**lrpprc, Leucine-rich PPR motif-containing protein, mitochondrial in Danio rerio**

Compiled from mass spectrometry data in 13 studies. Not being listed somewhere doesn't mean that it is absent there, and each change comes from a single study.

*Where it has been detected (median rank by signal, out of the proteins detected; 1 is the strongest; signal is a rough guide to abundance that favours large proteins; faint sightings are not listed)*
- gastrointestinal tract [#170 of 1700 (1 study)]
- ventricle [#310 of 5000 (1 study)]
- PAC2 cells [#380 of 6400 (1 study)]
- atrium [#410 of 5300 (1 study)]
- larval trunk [#610 of 5700 (1 study)]
- larva [#540 of 3700 (2 studies, 430 to 660)]
- sperm [#770 of 4700 (1 study)]
- heart [#390 of 1200 (1 study)]
- embryo [#870 of 4600 (2 studies, 810 to 920)]
- eye [#920 of 2700 (1 study)]
- liver [#1800 of 5200 (1 study)]

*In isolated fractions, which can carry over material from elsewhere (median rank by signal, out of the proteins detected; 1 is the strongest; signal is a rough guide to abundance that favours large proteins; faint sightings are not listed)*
- retina photoreceptors, outer segments [#220 of 1000 (1 study)]
- skeletal muscle, mitochondria [#320 of 1100 (1 study)]

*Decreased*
- day 28 (late stationary phase) vs day 4 (early exponential phase), in zebrafish PAC2 embryonic cell line cultured cells: 1.6x (n=3)
- day 18 (early stationary phase) vs day 7 (mid-exponential phase), in zebrafish PAC2 embryonic cell line cultured cells: 1.9x (n=3)